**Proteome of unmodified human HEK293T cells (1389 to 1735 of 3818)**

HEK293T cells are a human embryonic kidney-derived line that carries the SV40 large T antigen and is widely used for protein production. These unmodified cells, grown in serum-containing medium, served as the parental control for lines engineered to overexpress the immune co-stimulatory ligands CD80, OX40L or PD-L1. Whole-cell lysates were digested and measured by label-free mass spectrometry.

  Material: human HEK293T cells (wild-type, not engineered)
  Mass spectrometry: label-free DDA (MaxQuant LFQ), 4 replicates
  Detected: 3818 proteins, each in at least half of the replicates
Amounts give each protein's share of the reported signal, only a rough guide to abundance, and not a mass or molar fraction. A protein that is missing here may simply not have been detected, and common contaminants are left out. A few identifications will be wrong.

| gene | description | abundance (ppm) | seen in |
| --- | --- | --- | --- |
| XPO7 | Exportin-7 | 86 | 4/4 |
| GRSF1 | G-rich sequence factor 1 | 86 | 4/4 |
| H2AC6 | Histone H2A type 1-C | 86 | 4/4 |
| ACBD3 | Golgi resident protein GCP60 | 85 | 4/4 |
| KDM1A | Lysine-specific histone demethylase 1A | 85 | 4/4 |
| MTA1 | Metastasis-associated protein MTA1 | 85 | 4/4 |
| COPS5 | COP9 signalosome complex subunit 5 | 85 | 4/4 |
| GORASP2 | Golgi reassembly-stacking protein 2 | 85 | 4/4 |
| GTPBP1 | GTP-binding protein 1 | 85 | 4/4 |
| FXR2 | RNA-binding protein FXR2 | 85 | 4/4 |
| USP14 | Ubiquitin carboxyl-terminal hydrolase 14 | 85 | 4/4 |
| TPD52 | Tumor protein D52 | 85 | 4/4 |
| AK4 | Adenylate kinase 4, mitochondrial | 84 | 4/4 |
| IRF2BP2 | Interferon regulatory factor 2-binding protein 2 | 84 | 4/4 |
| PKN2 | Serine/threonine-protein kinase N2 | 84 | 4/4 |
| METAP2 | Methionine aminopeptidase 2 | 84 | 4/4 |
| PDS5B | Sister chromatid cohesion protein PDS5 homolog B | 84 | 4/4 |
| TBC1D4 | TBC1 domain family member 4 | 84 | 4/4 |
| PLOD1 | Procollagen-lysine,2-oxoglutarate 5-dioxygenase 1 | 84 | 4/4 |
| RBM12 | RNA-binding protein 12 | 84 | 4/4 |
| YLPM1 | YLP motif-containing protein 1 | 84 | 4/4 |
| ENOPH1 | Enolase-phosphatase E1 | 84 | 4/4 |
| UROD | Uroporphyrinogen decarboxylase | 84 | 4/4 |
| ME2 | NAD-dependent malic enzyme, mitochondrial | 84 | 4/4 |
| CLNS1A | Methylosome subunit pICln | 84 | 4/4 |
| PWP2 | Periodic tryptophan protein 2 homolog | 84 | 4/4 |
| SSR4 | Translocon-associated protein subunit delta | 84 | 4/4 |
| NUP160 | Nuclear pore complex protein Nup160 | 83 | 4/4 |
| PNPO | Pyridoxine-5'-phosphate oxidase | 83 | 4/4 |
| PPP1CC | Serine/threonine-protein phosphatase PP1-gamma catalytic subunit | 83 | 4/4 |
| WDR3 | WD repeat-containing protein 3 | 83 | 4/4 |
| NIP7 | 60S ribosome subunit biogenesis protein NIP7 homolog | 83 | 4/4 |
| NUP62 | Nuclear pore glycoprotein p62 | 82 | 4/4 |
| TPP2 | Tripeptidyl-peptidase 2 | 82 | 4/4 |
| OSBP | Oxysterol-binding protein 1 | 82 | 4/4 |
| GMFB | Glia maturation factor beta | 82 | 4/4 |
| SMS | Spermine synthase | 82 | 4/4 |
| ACADVL | Very long-chain specific acyl-CoA dehydrogenase, mitochondrial | 82 | 4/4 |
| ZNF207 | BUB3-interacting and GLEBS motif-containing protein ZNF207 | 82 | 4/4 |
| FBLL1 | RNA 2'-O-methyltransferase FBLL1 | 82 | 4/4 |
| HDDC2 | 5'-deoxynucleotidase HDDC2 | 82 | 4/4 |
| DDAH1 | N(G),N(G)-dimethylarginine dimethylaminohydrolase 1 | 82 | 4/4 |
| THUMPD1 | THUMP domain-containing protein 1 | 82 | 4/4 |
| TMEM245 | Transmembrane protein 245 | 82 | 2/4 |
| AARS2 | Alanine--tRNA ligase, mitochondrial | 82 | 4/4 |
| SRPRB | Signal recognition particle receptor subunit beta | 82 | 4/4 |
| ARMT1 | Damage-control phosphatase ARMT1 | 82 | 4/4 |
| GMPPB | Mannose-1-phosphate guanylyltransferase catalytic subunit beta | 82 | 4/4 |
| FKBP10 | Peptidyl-prolyl cis-trans isomerase FKBP10 | 81 | 4/4 |
| CGGBP1 | CGG triplet repeat-binding protein 1 | 81 | 4/4 |
| SLC7A5 | Large neutral amino acids transporter small subunit 1 | 81 | 4/4 |
| SNX12 | Sorting nexin-12 | 81 | 4/4 |
| NUCB2 | Nucleobindin-2 | 81 | 4/4 |
| NOC4L | Nucleolar complex protein 4 homolog | 81 | 4/4 |
| STT3A | Dolichyl-diphosphooligosaccharide--protein glycosyltransferase subunit STT3A | 81 | 4/4 |
| USP22 | Ubiquitin carboxyl-terminal hydrolase 22 | 81 | 4/4 |
| PPP4C | Serine/threonine-protein phosphatase 4 catalytic subunit | 81 | 4/4 |
| DDX20 | Probable ATP-dependent RNA helicase DDX20 | 80 | 4/4 |
| GFM1 | Elongation factor G, mitochondrial | 80 | 4/4 |
| UHRF1 | E3 ubiquitin-protein ligase UHRF1 | 80 | 4/4 |
| LAMTOR3 | Ragulator complex protein LAMTOR3 | 80 | 4/4 |
| VPS4A | Vacuolar protein sorting-associated protein 4A | 80 | 4/4 |
| DDX27 | Probable ATP-dependent RNA helicase DDX27 | 80 | 4/4 |
| COA7 | Cytochrome c oxidase assembly factor 7 | 80 | 4/4 |
| ISYNA1 | Inositol-3-phosphate synthase 1 | 80 | 4/4 |
| NDUFA9 | NADH dehydrogenase [ubiquinone] 1 alpha subcomplex subunit 9, mitochondrial | 80 | 4/4 |
| CHCHD2/CHCHD2P9 | Coiled-coil-helix-coiled-coil-helix domain-containing protein 2 | 80 | 4/4 |
| GGCT | Gamma-glutamylcyclotransferase | 80 | 4/4 |
| PRKACA | cAMP-dependent protein kinase catalytic subunit alpha | 80 | 4/4 |
| MMS19 | MMS19 nucleotide excision repair protein homolog | 80 | 4/4 |
| CD99 | CD99 antigen | 80 | 4/4 |
| EXOSC6 | Exosome complex component MTR3 | 80 | 4/4 |
| MAP2K1 | Dual specificity mitogen-activated protein kinase kinase 1 | 80 | 4/4 |
| POLD2 | DNA polymerase delta subunit 2 | 79 | 4/4 |
| EIF2AK2 | Interferon-induced, double-stranded RNA-activated protein kinase | 79 | 4/4 |
| LSM12 | Protein LSM12 | 79 | 4/4 |
| ABCD3 | ATP-binding cassette sub-family D member 3 | 79 | 4/4 |
| SOD2 | Superoxide dismutase [Mn], mitochondrial | 79 | 4/4 |
| PPIL4 | Peptidyl-prolyl cis-trans isomerase-like 4 | 79 | 4/4 |
| BAX | Apoptosis regulator BAX | 79 | 4/4 |
| ENO2 | Gamma-enolase | 79 | 4/4 |
| MRPS27 | Small ribosomal subunit protein mS27 | 79 | 4/4 |
| TP53BP1 | TP53-binding protein 1 | 78 | 4/4 |
| ATP5MG | ATP synthase F(0) complex subunit g, mitochondrial | 78 | 4/4 |
| TXNRD1 | Thioredoxin reductase 1, cytoplasmic | 78 | 4/4 |
| CPSF3 | Cleavage and polyadenylation specificity factor subunit 3 | 78 | 4/4 |
| SSR1 | Translocon-associated protein subunit alpha | 78 | 4/4 |
| EFHD2 | EF-hand domain-containing protein D2 | 78 | 4/4 |
| POLDIP3 | Polymerase delta-interacting protein 3 | 78 | 4/4 |
| RBM15 | RNA-binding protein 15 | 78 | 4/4 |
| GNPNAT1 | Glucosamine 6-phosphate N-acetyltransferase | 78 | 4/4 |
| CDC73 | Parafibromin | 78 | 4/4 |
| PALS2 | Protein PALS2 | 78 | 4/4 |
| FDXR | NADPH:adrenodoxin oxidoreductase, mitochondrial | 78 | 4/4 |
| EEA1 | Early endosome antigen 1 | 77 | 4/4 |
| TECR | Very-long-chain enoyl-CoA reductase | 77 | 4/4 |
| UBXN1 | UBX domain-containing protein 1 | 77 | 4/4 |
| RTN4 | Reticulon-4 | 77 | 4/4 |
| MOB1A | MOB kinase activator 1A | 77 | 4/4 |
| HDAC2 | Histone deacetylase 2 | 76 | 4/4 |
| GBE1 | 1,4-alpha-glucan-branching enzyme | 76 | 4/4 |
| DIABLO | Diablo IAP-binding mitochondrial protein | 76 | 4/4 |
| FAM120A | Constitutive coactivator of PPAR-gamma-like protein 1 | 76 | 4/4 |
| KIFBP | KIF-binding protein | 76 | 4/4 |
| PPP1R14B | Protein phosphatase 1 regulatory subunit 14B | 76 | 4/4 |
| SEPHS1 | Selenide, water dikinase 1 | 76 | 4/4 |
| GNG5 | Guanine nucleotide-binding protein G(I)/G(S)/G(O) subunit gamma-5 | 76 | 4/4 |
| CELF1 | CUGBP Elav-like family member 1 | 76 | 4/4 |
| LSM4 | U6 snRNA-associated Sm-like protein LSm4 | 76 | 4/4 |
| GNG12 | Guanine nucleotide-binding protein G(I)/G(S)/G(O) subunit gamma-12 | 75 | 4/4 |
| UFC1 | Ubiquitin-fold modifier-conjugating enzyme 1 | 75 | 4/4 |
| BRD4 | Bromodomain-containing protein 4 | 75 | 4/4 |
| TLE3 | Transducin-like enhancer protein 3 | 75 | 4/4 |
| RAB1B | Ras-related protein Rab-1B | 75 | 4/4 |
| BRD2 | Bromodomain-containing protein 2 | 75 | 4/4 |
| DDI2 | Protein DDI1 homolog 2 | 75 | 4/4 |
| WDR5 | WD repeat-containing protein 5 | 75 | 4/4 |
| GGH | Gamma-glutamyl hydrolase | 75 | 4/4 |
| LRRFIP1 | Leucine-rich repeat flightless-interacting protein 1 | 74 | 4/4 |
| HIBCH | 3-hydroxyisobutyryl-CoA hydrolase, mitochondrial | 74 | 4/4 |
| TBRG4 | FAST kinase domain-containing protein 4 | 74 | 4/4 |
| EDC3 | Enhancer of mRNA-decapping protein 3 | 74 | 4/4 |
| UFM1 | Ubiquitin-fold modifier 1 | 74 | 4/4 |
| RNF2 | E3 ubiquitin-protein ligase RING2 | 74 | 4/4 |
| MRPS17 | Small ribosomal subunit protein uS17m | 74 | 4/4 |
| CRKL | Crk-like protein | 74 | 4/4 |
| WDR75 | WD repeat-containing protein 75 | 74 | 4/4 |
| QKI | KH domain-containing RNA-binding protein QKI | 74 | 4/4 |
| PDE12 | 2',5'-phosphodiesterase 12 | 74 | 4/4 |
| NPLOC4 | Nuclear protein localization protein 4 homolog | 74 | 4/4 |
| DNAJC9 | DnaJ homolog subfamily C member 9 | 74 | 4/4 |
| EXOSC5 | Exosome complex component RRP46 | 74 | 4/4 |
| PELP1 | Proline-, glutamic acid- and leucine-rich protein 1 | 74 | 4/4 |
| DCXR | L-xylulose reductase | 74 | 4/4 |
| CUL3 | Cullin-3 | 73 | 4/4 |
| PBDC1 | Protein PBDC1 | 73 | 4/4 |
| PLAA | Phospholipase A-2-activating protein | 73 | 4/4 |
| BCAS2 | Pre-mRNA-splicing factor SPF27 | 73 | 4/4 |
| EIF2B1 | Translation initiation factor eIF2B subunit alpha | 73 | 4/4 |
| TRIM25 | E3 ubiquitin/ISG15 ligase TRIM25 | 73 | 4/4 |
| WDR6 | tRNA (34-2'-O)-methyltransferase regulator WDR6 | 73 | 4/4 |
| SEC61A1 | Protein transport protein Sec61 subunit alpha isoform 1 | 73 | 4/4 |
| CAMK2D | Calcium/calmodulin-dependent protein kinase type II subunit delta | 73 | 4/4 |
| PPP6C | Serine/threonine-protein phosphatase 6 catalytic subunit | 73 | 4/4 |
| RHEB | GTP-binding protein Rheb | 73 | 4/4 |
| RAB21 | Ras-related protein Rab-21 | 73 | 4/4 |
| CRK | Adapter molecule crk | 73 | 4/4 |
| SEC16A | Protein transport protein Sec16A | 73 | 4/4 |
| HSPA14 | Heat shock 70 kDa protein 14 | 73 | 4/4 |
| ACACA | Acetyl-CoA carboxylase 1 | 73 | 4/4 |
| TYMS | Thymidylate synthase | 72 | 4/4 |
| PPP6R3 | Serine/threonine-protein phosphatase 6 regulatory subunit 3 | 72 | 4/4 |
| RBM17 | Splicing factor 45 | 72 | 4/4 |
| RRP12 | RRP12-like protein | 72 | 4/4 |
| IMPA1 | Inositol monophosphatase 1 | 72 | 4/4 |
| TKFC | Triokinase/FMN cyclase | 72 | 4/4 |
| TSR1 | Pre-rRNA-processing protein TSR1 homolog | 72 | 4/4 |
| TTC4 | Tetratricopeptide repeat protein 4 | 72 | 4/4 |
| LRPAP1 | Alpha-2-macroglobulin receptor-associated protein | 72 | 4/4 |
| NDUFB10 | NADH dehydrogenase [ubiquinone] 1 beta subcomplex subunit 10 | 71 | 4/4 |
| GYS1 | Glycogen [starch] synthase, muscle | 71 | 4/4 |
| NUP50 | Nuclear pore complex protein Nup50 | 71 | 4/4 |
| HMBS | Porphobilinogen deaminase | 71 | 4/4 |
| WBP11 | WW domain-binding protein 11 | 71 | 4/4 |
| ADRM1 | Proteasomal ubiquitin receptor ADRM1 | 71 | 4/4 |
| RIF1 | Telomere-associated protein RIF1 | 71 | 4/4 |
| CPSF2 | Cleavage and polyadenylation specificity factor subunit 2 | 71 | 4/4 |
| IFT27 | Intraflagellar transport protein 27 homolog | 71 | 4/4 |
| SNX3 | Sorting nexin-3 | 71 | 4/4 |
| LARS2 | Leucine--tRNA ligase, mitochondrial | 71 | 4/4 |
| POLR2E | DNA-directed RNA polymerases I, II, and III subunit RPABC1 | 71 | 4/4 |
| TPP1 | Tripeptidyl-peptidase 1 | 71 | 4/4 |
| ATP5F1D | ATP synthase F(1) complex subunit delta, mitochondrial | 71 | 2/4 |
| LYPLA1 | Acyl-protein thioesterase 1 | 71 | 4/4 |
| NUP43 | Nucleoporin Nup43 | 70 | 4/4 |
| RAB3GAP2 | Rab3 GTPase-activating protein non-catalytic subunit | 70 | 4/4 |
| CPT2 | Carnitine O-palmitoyltransferase 2, mitochondrial | 70 | 4/4 |
| RTCA | RNA 3'-terminal phosphate cyclase | 70 | 4/4 |
| RRP9 | U3 small nucleolar RNA-interacting protein 2 | 70 | 4/4 |
| NDUFA4 | Cytochrome c oxidase subunit NDUFA4 | 70 | 4/4 |
| RPAP3 | RNA polymerase II-associated protein 3 | 70 | 4/4 |
| NHLRC2 | NHL repeat-containing protein 2 | 70 | 4/4 |
| CSTB | Cystatin-B | 70 | 4/4 |
| DNTTIP2 | Deoxynucleotidyltransferase terminal-interacting protein 2 | 70 | 4/4 |
| NRDC | Nardilysin | 70 | 4/4 |
| MYCBP | c-Myc-binding protein | 70 | 4/4 |
| TERF2IP | Telomeric repeat-binding factor 2-interacting protein 1 | 70 | 4/4 |
| EXOSC4 | Exosome complex component RRP41 | 70 | 4/4 |
| TPX2 | Targeting protein for Xklp2 | 69 | 4/4 |
| CSRP2 | Cysteine and glycine-rich protein 2 | 69 | 4/4 |
| GPX4 | Phospholipid hydroperoxide glutathione peroxidase GPX4 | 69 | 4/4 |
| NVL | Nuclear valosin-containing protein-like | 69 | 4/4 |
| ACAA2 | 3-ketoacyl-CoA thiolase, mitochondrial | 69 | 4/4 |
| DNAJA2 | DnaJ homolog subfamily A member 2 | 69 | 4/4 |
| SMNDC1 | Survival of motor neuron-related-splicing factor 30 | 69 | 4/4 |
| ACSL3 | Fatty acid CoA ligase Acsl3 | 69 | 4/4 |
| GINS3 | DNA replication complex GINS protein PSF3 | 68 | 4/4 |
| H1-10 | Histone H1.10 | 68 | 4/4 |
| DHX16 | Pre-mRNA-splicing factor ATP-dependent RNA helicase DHX16 | 68 | 4/4 |
| CSK | Tyrosine-protein kinase CSK | 68 | 4/4 |
| ZNF24 | Zinc finger protein 24 | 68 | 4/4 |
| OXCT1 | Succinyl-CoA:3-ketoacid coenzyme A transferase 1, mitochondrial | 68 | 4/4 |
| EIF4EBP1 | Eukaryotic translation initiation factor 4E-binding protein 1 | 68 | 4/4 |
| DAP3 | Small ribosomal subunit protein mS29 | 68 | 4/4 |
| COTL1 | Coactosin-like protein | 68 | 4/4 |
| NDUFA10 | NADH dehydrogenase [ubiquinone] 1 alpha subcomplex subunit 10, mitochondrial | 68 | 4/4 |
| UBXN7 | UBX domain-containing protein 7 | 68 | 4/4 |
| DCAF7 | DDB1- and CUL4-associated factor 7 | 67 | 4/4 |
| ANKFY1 | Rabankyrin-5 | 67 | 4/4 |
| FIP1L1 | Pre-mRNA 3'-end-processing factor FIP1 | 67 | 4/4 |
| PPP1R12A | Protein phosphatase 1 regulatory subunit 12A | 67 | 4/4 |
| HMOX2 | Heme oxygenase 2 | 67 | 4/4 |
| ALDH5A1 | Succinate-semialdehyde dehydrogenase, mitochondrial | 67 | 4/4 |
| RPE | Ribulose-phosphate 3-epimerase | 67 | 4/4 |
| NDUFA5 | NADH dehydrogenase [ubiquinone] 1 alpha subcomplex subunit 5 | 66 | 4/4 |
| FLII | Protein flightless-1 homolog | 66 | 4/4 |
| ADISSP | Adipose-secreted signaling protein | 66 | 4/4 |
| SEC23IP | SEC23-interacting protein | 66 | 4/4 |
| ROCK1 | Rho-associated protein kinase 1 | 66 | 4/4 |
| VPS25 | Vacuolar protein-sorting-associated protein 25 | 66 | 4/4 |
| AP2M1 | AP-2 complex subunit mu | 66 | 4/4 |
| GET3 | ATPase GET3 | 66 | 4/4 |
| LIG1 | DNA ligase 1 | 66 | 4/4 |
| RRS1 | Ribosome biogenesis regulatory protein homolog | 65 | 4/4 |
| TXLNG | Gamma-taxilin | 65 | 4/4 |
| UTP18 | U3 small nucleolar RNA-associated protein 18 homolog | 65 | 4/4 |
| COA6 | Cytochrome c oxidase assembly factor 6 homolog | 65 | 4/4 |
| USP39 | Ubiquitin carboxyl-terminal hydrolase 39 | 65 | 4/4 |
| GOLGB1 | Golgin subfamily B member 1 | 65 | 4/4 |
| HAGH | Hydroxyacylglutathione hydrolase, mitochondrial | 65 | 4/4 |
| ROCK2 | Rho-associated protein kinase 2 | 65 | 4/4 |
| PPP3CA | Protein phosphatase 3 catalytic subunit alpha | 65 | 4/4 |
| FAF1 | FAS-associated factor 1 | 65 | 4/4 |
| NUP88 | Nuclear pore complex protein Nup88 | 65 | 4/4 |
| TST | Thiosulfate sulfurtransferase | 65 | 4/4 |
| SCARB2 | Lysosome membrane protein 2 | 65 | 4/4 |
| TMOD3 | Tropomodulin-3 | 64 | 4/4 |
| CCDC47 | PAT complex subunit CCDC47 | 64 | 4/4 |
| NOL11 | Nucleolar protein 11 | 64 | 4/4 |
| SREK1 | Splicing regulatory glutamine/lysine-rich protein 1 | 64 | 4/4 |
| UBA5 | Ubiquitin-like modifier-activating enzyme 5 | 64 | 4/4 |
| TIMM9 | Mitochondrial import inner membrane translocase subunit Tim9 | 64 | 4/4 |
| NUP107 | Nuclear pore complex protein Nup107 | 64 | 4/4 |
| SIN3A | Paired amphipathic helix protein Sin3a | 64 | 4/4 |
| STXBP3 | Syntaxin-binding protein 3 | 64 | 4/4 |
| ZMPSTE24 | CAAX prenyl protease 1 homolog | 64 | 4/4 |
| UQCRQ | Cytochrome b-c1 complex subunit 8 | 64 | 4/4 |
| CD59 | CD59 glycoprotein | 63 | 4/4 |
| NCLN | BOS complex subunit NCLN | 63 | 4/4 |
| WRNIP1 | ATPase WRNIP1 | 63 | 4/4 |
| EGLN1 | Egl nine homolog 1 | 63 | 4/4 |
| NDUFA6 | NADH dehydrogenase [ubiquinone] 1 alpha subcomplex subunit 6 | 63 | 4/4 |
| NRAS | GTPase NRas | 63 | 4/4 |
| DPY30 | Protein dpy-30 homolog | 63 | 3/4 |
| SCAF4 | SR-related and CTD-associated factor 4 | 63 | 4/4 |
| LZTFL1 | Leucine zipper transcription factor-like protein 1 | 63 | 4/4 |
| COX6C | Cytochrome c oxidase subunit 6C | 63 | 4/4 |
| XRCC1 | DNA repair protein XRCC1 | 62 | 4/4 |
| NHP2 | H/ACA ribonucleoprotein complex subunit 2 | 62 | 4/4 |
| LIG3 | DNA ligase 3 | 62 | 4/4 |
| DENR | Density-regulated protein | 62 | 4/4 |
| VAMP7 | Vesicle-associated membrane protein 7 | 62 | 4/4 |
| MRPS23 | Small ribosomal subunit protein mS23 | 62 | 4/4 |
| SYAP1 | Synapse-associated protein 1 | 62 | 4/4 |
| PSMF1 | Proteasome inhibitor PI31 subunit | 62 | 4/4 |
| CHMP5 | Charged multivesicular body protein 5 | 62 | 4/4 |
| EMC1 | ER membrane protein complex subunit 1 | 62 | 4/4 |
| MESD | LRP chaperone MESD | 62 | 4/4 |
| ALDH1A2 | Retinal dehydrogenase 2 | 62 | 4/4 |
| DHX36 | ATP-dependent DNA/RNA helicase DHX36 | 62 | 4/4 |
| MOGS | Mannosyl-oligosaccharide glucosidase | 62 | 4/4 |
| CTH | Cystathionine gamma-lyase | 62 | 4/4 |
| TRAPPC3 | Trafficking protein particle complex subunit 3 | 62 | 4/4 |
| FKBP8 | Peptidyl-prolyl cis-trans isomerase FKBP8 | 62 | 4/4 |
| EMG1 | Ribosomal RNA small subunit methyltransferase NEP1 | 62 | 4/4 |
| THYN1 | Thymocyte nuclear protein 1 | 61 | 4/4 |
| SUGP2 | SURP and G-patch domain-containing protein 2 | 61 | 4/4 |
| SMAP | Small acidic protein | 61 | 4/4 |
| AAMP | Angio-associated migratory cell protein | 61 | 4/4 |
| POR | NADPH--cytochrome P450 reductase | 61 | 4/4 |
| DNAJC2 | DnaJ homolog subfamily C member 2 | 61 | 4/4 |
| GTF3C1 | General transcription factor 3C polypeptide 1 | 61 | 4/4 |
| PDCD6 | Programmed cell death protein 6 | 61 | 4/4 |
| ALDH6A1 | Methylmalonate-semialdehyde/malonate-semialdehyde dehydrogenase [acylating], mitochondrial | 61 | 4/4 |
| SELENOH | Selenoprotein H | 61 | 4/4 |
| MACROH2A2 | Core histone macro-H2A.2 | 61 | 4/4 |
| AFG3L2 | Mitochondrial inner membrane m-AAA protease component AFG3L2 | 61 | 4/4 |
| ENY2 | Transcription and mRNA export factor ENY2 | 60 | 4/4 |
| UCK2 | Uridine-cytidine kinase 2 | 60 | 4/4 |
| DCPS | m7GpppX diphosphatase | 60 | 4/4 |
| UGP2 | UTP--glucose-1-phosphate uridylyltransferase | 60 | 4/4 |
| CHAF1B | Chromatin assembly factor 1 subunit B | 60 | 4/4 |
| FMR1 | Fragile X messenger ribonucleoprotein 1 | 60 | 4/4 |
| RNF20 | E3 ubiquitin-protein ligase BRE1A | 60 | 4/4 |
| MTX1 | Metaxin-1 | 60 | 4/4 |
| PFDN5 | Prefoldin subunit 5 | 60 | 4/4 |
| GTF3C4 | General transcription factor 3C polypeptide 4 | 60 | 4/4 |
| PM20D2 | Xaa-Arg dipeptidase | 59 | 4/4 |
| GPD1L | Glycerol-3-phosphate dehydrogenase 1-like protein | 59 | 4/4 |
| OGT | UDP-N-acetylglucosamine--peptide N-acetylglucosaminyltransferase 110 kDa subunit | 59 | 4/4 |
| RNF40 | E3 ubiquitin-protein ligase BRE1B | 59 | 4/4 |
| SNX1 | Sorting nexin-1 | 59 | 4/4 |
| GLRX5 | Glutaredoxin-related protein 5, mitochondrial | 59 | 4/4 |
| H2AC21 | Histone H2A type 2-B | 59 | 4/4 |
| EXOSC2 | Exosome complex component RRP4 | 59 | 4/4 |
| PRKAR1A | cAMP-dependent protein kinase type I-alpha regulatory subunit | 59 | 4/4 |
| CLPP | ATP-dependent Clp protease proteolytic subunit, mitochondrial | 59 | 4/4 |
| CUL2 | Cullin-2 | 59 | 4/4 |
| UBE2S | Ubiquitin-conjugating enzyme E2 S | 59 | 4/4 |
| PDXP | Chronophin | 59 | 4/4 |
| HECTD1 | E3 ubiquitin-protein ligase HECTD1 | 59 | 4/4 |
| AAAS | Aladin | 59 | 4/4 |
| GPKOW | G-patch domain and KOW motifs-containing protein | 59 | 4/4 |
| CA8 | Carbonic anhydrase-related protein | 59 | 4/4 |
| COA4 | Cytochrome c oxidase assembly factor 4 homolog, mitochondrial | 59 | 4/4 |
| PSPH | Phosphoserine phosphatase | 59 | 4/4 |
| EXOSC9 | Exosome complex component RRP45 | 58 | 4/4 |
| CHMP2B | Charged multivesicular body protein 2b | 58 | 4/4 |
| STAT1 | Signal transducer and activator of transcription 1-alpha/beta | 58 | 4/4 |
| ALCAM | CD166 antigen | 58 | 4/4 |
| NPC2 | NPC intracellular cholesterol transporter 2 | 58 | 4/4 |
| POLDIP2 | Polymerase delta-interacting protein 2 | 58 | 4/4 |
| HGS | Hepatocyte growth factor-regulated tyrosine kinase substrate | 58 | 4/4 |
| DUSP3 | Dual specificity protein phosphatase 3 | 57 | 4/4 |
| QPRT | Nicotinate-nucleotide pyrophosphorylase [carboxylating] | 57 | 4/4 |
| EXOSC3 | Exosome complex component RRP40 | 57 | 4/4 |
| PACSIN2 | Protein kinase C and casein kinase substrate in neurons protein 2 | 57 | 4/4 |
| CISD2 | CDGSH iron-sulfur domain-containing protein 2 | 57 | 4/4 |
| NOC3L | Nucleolar complex protein 3 homolog | 57 | 4/4 |
| ZC3H11A | Zinc finger CCCH domain-containing protein 11A | 57 | 4/4 |
| RDH11 | Retinol dehydrogenase 11 | 57 | 4/4 |
| SAMM50 | Sorting and assembly machinery component 50 homolog | 57 | 4/4 |
| SMCHD1 | Structural maintenance of chromosomes flexible hinge domain-containing protein 1 | 57 | 4/4 |
| FKBP2 | Peptidyl-prolyl cis-trans isomerase FKBP2 | 57 | 4/4 |
| UTP15 | U3 small nucleolar RNA-associated protein 15 homolog | 57 | 4/4 |
| STAM | Signal transducing adapter molecule 1 | 57 | 4/4 |
| LAMTOR5 | Ragulator complex protein LAMTOR5 | 57 | 3/4 |
| CLASP1 | CLIP-associating protein 1 | 56 | 4/4 |
| EHD1 | EH domain-containing protein 1 | 56 | 4/4 |
| CAST | Calpastatin | 56 | 4/4 |
| UTRN | Utrophin | 56 | 4/4 |
| SRCAP | Helicase SRCAP | 56 | 3/4 |
| PTPA | Serine/threonine-protein phosphatase 2A activator | 56 | 4/4 |
| TMED9 | Transmembrane emp24 domain-containing protein 9 | 56 | 4/4 |
| HYPK | Huntingtin-interacting protein K | 56 | 4/4 |
| GCLM | Glutamate--cysteine ligase regulatory subunit | 56 | 4/4 |
| TNKS1BP1 | 182 kDa tankyrase-1-binding protein | 56 | 4/4 |